== Homo sapiens OPCML (Opioid-binding protein/cell adhesion molecule) [Q14982] ==

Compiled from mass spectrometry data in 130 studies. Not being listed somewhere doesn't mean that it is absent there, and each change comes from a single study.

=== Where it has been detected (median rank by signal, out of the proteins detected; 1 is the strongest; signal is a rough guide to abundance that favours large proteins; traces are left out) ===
- temporal cortex — rank 220 of 4800 (2 studies, 210 to 220)
- perirhinal cortex — rank 260 of 4900 (1 study)
- CA1 region of hippocampus — rank 290 of 5300 (1 study)
- motor cortex — rank 220 of 3000 (1 study)
- entorhinal cortex — rank 310 of 4800 (1 study)
- hippocampus — rank 310 of 4100 (4 studies, 220 to 480)
- cerebral cortex — rank 370 of 5500 (5 studies, 330 to 620)
- hippocampal graft (Homo sapiens with Mus musculus) — rank 460 of 7600 (1 study)
- cerebrospinal fluid — rank 180 of 750 (29 studies, middle half 150 to 270)
- dorsolateral prefrontal cortex — rank 390 of 2800 (1 study)
- middle temporal gyrus — rank 430 of 3200 (1 study)
- dentate gyrus — rank 570 of 4900 (1 study)
- temporal lobe — rank 510 of 3800 (1 study)
- premotor cortex — rank 540 of 3700 (1 study)
- sensorimotor cortex — rank 510 of 3200 (1 study)
- frontal cortex — rank 540 of 3500 (6 studies, 260 to 750)
- prefrontal cortex — rank 390 of 1600 (3 studies, 220 to 1000)
- parietal cortex — rank 600 of 3700 (1 study)
- urine — rank 310 of 990 (12 studies, middle half 190 to 340)
- cerebellum — rank 630 of 3700 (5 studies, 350 to 990)
- occipital cortex — rank 650 of 3800 (1 study)
- substantia nigra — rank 820 of 4800 (3 studies, 500 to 1600)
- amygdala — rank 510 of 1700 (1 study)
- brainstem — rank 820 of 4000 (1 study)
- white matter — rank 660 of 2000 (6 studies, 530 to 1200)
- brain — rank 1000 of 4500 (4 studies, 280 to 2500)
- olfactory bulb — rank 870 of 3000 (2 studies, 400 to 1300)
- meninges — rank 810 of 2400 (1 study)
- iPSC-derived cortical neurons — rank 1100 of 4600 (1 study)
- cortical organoids — rank 1300 of 5500 (2 studies, 710 to 1800)
- cerebellar cortex — rank 670 of 1500 (1 study)
- high-grade glioma — rank 1700 of 4600 (1 study)
- cerebral organoids — rank 2200 of 6800 (5 studies, 1400 to 4900)
- iPSC-derived dopaminergic neurons — rank 2700 of 8800 (1 study)
- glioblastoma — rank 2200 of 4300 (2 studies, 1200 to 3200)
- iPSC-derived midbrain dopaminergic neurons — rank 2800 of 6800 (2 studies, 2100 to 3600)
- Ewing sarcoma cells — rank 3100 of 7300 (1 study)
- temporal artery — rank 2600 of 4200 (1 study)
- iPSC-derived neurons — rank 3500 of 7500 (2 studies, 3100 to 4000)
- midbrain organoids — rank 3400 of 6300 (1 study)
- iPSC-derived retinal pigment epithelium — rank 3900 of 7600 (1 study)
- iPSC-derived astrocytes (Homo sapiens with JC polyomavirus) — rank 4000 of 7600 (1 study)
- iPSC-derived neural cells — rank 4200 of 8300 (1 study)
- medulloblastoma — rank 5400 of 8200 (1 study)
- medulloblastoma tumor — rank 5500 of 8300 (1 study)

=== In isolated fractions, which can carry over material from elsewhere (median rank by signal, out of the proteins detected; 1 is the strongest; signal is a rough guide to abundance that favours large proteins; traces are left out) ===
- brain, extracellular vesicles — rank 78 of 2400 (2 studies, 27 to 130)
- white matter, extracellular vesicles — rank 98 of 3500 (1 study)
- hippocampus, RIPA buffer extract — rank 240 of 4200 (1 study)
- cerebral cortex, synaptoneurosomes — rank 350 of 5400 (1 study)
- middle frontal gyrus, membranes — rank 210 of 1700 (1 study)
- prefrontal cortex, large extracellular vesicles — rank 190 of 1100 (1 study)
- frontal cortex, aggregate-depleted supernatant — rank 230 of 1500 (1 study)
- cerebral cortex, synaptosomes — rank 190 of 840 (1 study)
- cerebrospinal fluid, bead-enriched fraction — rank 200 of 880 (1 study)
- hippocampus, lysis buffer extract — rank 440 of 4300 (1 study)
- cerebrospinal fluid, depleted of abundant proteins — rank 200 of 750 (3 studies, 130 to 300)
- Brodmann area 39 cortex, sarkosyl-insoluble fraction — rank 270 of 1200 (1 study)
- angular gyrus, Sarkosyl-soluble fraction — rank 510 of 4000 (1 study)
- brain white matter, myelin — rank 540 of 4600 (1 study)
- angular gyrus, sarkosyl-insoluble fraction — rank 800 of 7500 (1 study)
- retina, RIPA buffer extract — rank 760 of 4600 (1 study)
- fetal cortex cerebroids, cellular CHAPS-soluble fraction — rank 670 of 2700 (1 study)
- brain, sarkosyl-insoluble fraction — rank 720 of 2500 (1 study)
- retinal pigment epithelium, mitochondria-enriched fraction — rank 1100 of 4100 (1 study)

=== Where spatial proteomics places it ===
- plasma membrane — iNeurons

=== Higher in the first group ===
- day 25 vs day 0 of differentiation, in human cerebral organoids derived from stem cells: 1.6-fold (n=4)
- day 43 vs day 0 of differentiation, in human cerebral organoids derived from stem cells: 1.4-fold (n=4)
- day 70 vs day 0 of differentiation, in human cerebral organoids derived from stem cells: 2.4-fold (n=4)
- day 120 vs day 0 of differentiation, in human cerebral organoids derived from stem cells: 2.9-fold (n=4)
- cortical organoids (IDMA medium) vs undifferentiated iPSCs, in 10-week cortical organoids differentiated from human induced pluripotent stem cells vs human induced pluripotent stem cells (UCLiOO017-A-1 line): quantified only in IDMA organoid (n=3)
- cortical organoids (BrainPhys medium) vs undifferentiated iPSCs, in 10-week cortical organoids differentiated from human induced pluripotent stem cells vs human induced pluripotent stem cells (UCLiOO017-A-1 line): quantified only in BrainPhys organoid (n=3)
- 14 days of differentiation (PBS) vs undifferentiated, in human neural stem cells differentiated in culture for 14 days vs human neural stem cells in culture: quantified only in PBS (n=3)
- day 14 of neuronal induction vs undifferentiated iPSCs, in human iPSC-derived cells carrying doxycycline-inducible NGN2, cultured feeder-free: quantified only in Day 14 neurons (n=3)
- day 28 of neuronal differentiation vs undifferentiated iPSCs, in human KOLF2.1J iPSCs differentiated into neurons in culture: 8.6-fold (n=5)
- day 60 vs day 40, in intact dorsal forebrain-enriched telencephalic organoids grown from human H9 embryonic stem cells: 1.8-fold (n=3)
- day 90 vs day 60, in intact dorsal forebrain-enriched telencephalic organoids grown from human H9 embryonic stem cells: 1.6-fold (n=3)

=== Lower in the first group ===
- ancestral SARS-CoV-2 (7 days) vs UV-inactivated ancestral virus, in human Calu-3 lung adenocarcinoma cells: 1.3-fold (n=3)
- alpha variant SARS-CoV-2 (7 days) vs not infected, in human Calu-3 lung adenocarcinoma cells: 1.4-fold (n=3)
- 0.1% blood spike-in vs no blood, in cerebrospinal fluid from human donors: 1.8-fold (n=4)
- 1% blood spike-in vs no blood, in cerebrospinal fluid from human donors: 2-fold (n=4)
- palbociclib alone (enlarged) vs palbociclib plus Torin1 for 6 days, in human RPE1 cells arrested in G1 with palbociclib: 2.4-fold (n=3)
- 8 days vs 0 min of differentiation, in human pluripotent stem cells differentiating into cerebral organoids: 1.7-fold (n=4)
- CKD stage 5 vs healthy controls, in urine of adult people: 9.8-fold (n=6)
- recipients 4 weeks after transplantation vs donors before transplantation, in urine of people in living kidney transplantation: 4.9-fold (n=23)
- recipients 1 year after transplantation vs donors before transplantation, in urine of people in living kidney transplantation: 1.9-fold (n=4)

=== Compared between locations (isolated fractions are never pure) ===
- density fraction 4 (endo-lysosomal-enriched EVs) vs fraction 1 (plasma membrane-enriched EVs), in extracellular vesicles isolated by density gradient from postmortem brain tissue of individuals with Alzheimer's disease: 4-fold lower (n=8)
- density fraction 8 vs fraction 1, in extracellular vesicles isolated by density gradient from postmortem brain tissue of individuals with Alzheimer's disease: 4.7-fold lower (n=5)
- isolated cerebral vessels vs bulk cortical tissue, in cortical brain tissue of healthy adult humans: 5.4-fold lower (n=4)
- extracellular vesicles vs input CSF, in Homo sapiens cerebrospinal fluid: 4.1-fold lower (n=2, technical repeats)
- cerebrospinal fluid vs blood plasma, medulloblastoma patients, in Homo sapiens extracellular vesicles: 20-fold higher (n=3)
- white matter vs cortex in control brain, in laser-microdissected formalin-fixed post-mortem human brain tissue: 2.2-fold lower (n=3)